Rattus norvegicus Spg20 spastic paraplegia 20 (Troyer syndrome)

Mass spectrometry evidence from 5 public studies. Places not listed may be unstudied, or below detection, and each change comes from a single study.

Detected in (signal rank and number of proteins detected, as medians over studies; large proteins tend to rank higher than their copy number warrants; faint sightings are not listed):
- cardiomyocytes	no. 1500 of 5500 (1 study)
- left atrium	no. 2100 of 5600 (1 study)
- right atrium	no. 2300 of 5700 (1 study)
- right ventricle	no. 2400 of 5300 (1 study)
- Sertoli cells	no. 2200 of 4400 (1 study)
- left ventricle	no. 2600 of 5400 (1 study)
- spermatids	no. 2900 of 4200 (1 study)
- spermatocytes	no. 3000 of 4300 (1 study)
- heart	no. 4600 of 6700 (1 study)

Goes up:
- membrane-enriched fraction of rat L6 myoblast cell line differentiated into myotubes; 7-day myotubes vs undifferentiated myoblasts: 1.5-fold (n=3)

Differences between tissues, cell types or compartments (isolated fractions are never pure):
- heart tissue of rats; left atrium vs left ventricle: 1.6-fold higher (n=3)